**Effect of albiflorin on plasma metabolites of chronically stressed rats (negative ion mode)**

Male Sprague-Dawley rats exposed to chronic unpredictable mild stress were given albiflorin (7 mg/kg), a monoterpene glycoside from peony root investigated as an antidepressant, or saline by stomach tube daily for 7 days. Plasma was analysed by targeted HILIC tandem mass spectrometry in negative ion mode.

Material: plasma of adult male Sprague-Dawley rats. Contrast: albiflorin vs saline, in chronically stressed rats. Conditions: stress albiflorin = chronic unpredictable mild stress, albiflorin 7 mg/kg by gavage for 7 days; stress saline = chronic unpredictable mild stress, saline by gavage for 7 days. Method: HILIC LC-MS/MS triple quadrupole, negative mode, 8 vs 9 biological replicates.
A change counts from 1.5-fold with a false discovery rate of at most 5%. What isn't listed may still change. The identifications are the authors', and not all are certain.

Of 116 compounds tested, 4 were higher and 11 lower in “stress albiflorin” than in “stress saline”.

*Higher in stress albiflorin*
  Pyrophosphate; 3.4x
  Ascorbic acid; 2x
  Linoleic acid; 1.5x
  Glyceraldehyde 3-phosphate; 1.5x

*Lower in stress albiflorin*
  Quinolinic acid; 3.1x
  12-HETE; 2.9x
  PI 36:1; 2.1x
  Inosine; 2x
  PI 16:0_16:0; 1.9x
  Oxaloacetic acid; 1.9x
  Benzoic acid; 1.8x
  Fructose 6-phosphate; 1.7x
  Arachidonic acid; 1.7x
  PI 40:5; 1.6x
  PI 38:5; 1.6x

Quinolinic acid, a kynurenine-pathway product that activates NMDA receptors, is lower after albiflorin, as are arachidonic acid and its lipoxygenase product 12-HETE. Several phosphatidylinositols also decrease, while pyrophosphate and ascorbic acid rise.